RPP1B (Large ribosomal subunit protein P1z), Arabidopsis thaliana

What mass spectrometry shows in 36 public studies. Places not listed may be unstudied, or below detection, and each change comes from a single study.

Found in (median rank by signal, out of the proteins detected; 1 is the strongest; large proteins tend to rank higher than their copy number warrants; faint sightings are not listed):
cell suspension culture — no. 810 of 4800 (1 study)
mature pollen — no. 760 of 3700 (1 study)
root — no. 1200 of 6200 (2 studies, 1000 to 1400)
whole plant — no. 1300 of 4600 (4 studies, 620 to 5600)
cultured cells — no. 1200 of 3500 (3 studies, 140 to 4600)
embryo — no. 1100 of 1900 (1 study)
shoot — no. 1800 of 4400 (3 studies, 750 to 1900)
leaf — no. 1500 of 3000 (5 studies, 370 to 2100)
seedling — no. 2000 of 4300 (13 studies, middle half 1100 to 2500)
rosette — no. 2100 of 4600 (2 studies, 1800 to 2400)

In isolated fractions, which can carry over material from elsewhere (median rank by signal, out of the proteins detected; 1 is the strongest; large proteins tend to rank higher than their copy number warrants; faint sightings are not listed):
cell suspension culture, soluble fraction — no. 13 of 6000 (1 study)

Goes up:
whole seedlings of Arabidopsis thaliana Col-0 grown 3 days in the dark | 72 h white light vs 0 h (etiolated) | 2.1× (n=3)
whole seedlings of Arabidopsis thaliana Col-0 grown 3 days in the dark | 96 h white light vs 0 h (etiolated) | 2.1× (n=3)
8-day-old dark-grown seedlings of Arabidopsis thaliana | lon1-1 mutant vs wild type Col-0 | 2.8× (n=3)

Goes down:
6-day-old Arabidopsis thaliana Col-0 seedlings | lincomycin vs untreated, in Col-0 | 2.9× (n=3)

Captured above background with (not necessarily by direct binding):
immunoprecipitates from mitochondria-enriched fractions of Arabidopsis thaliana seedlings | RPL18 pull-down vs Col-0 control | quantified only in RPL18 IP (n=2)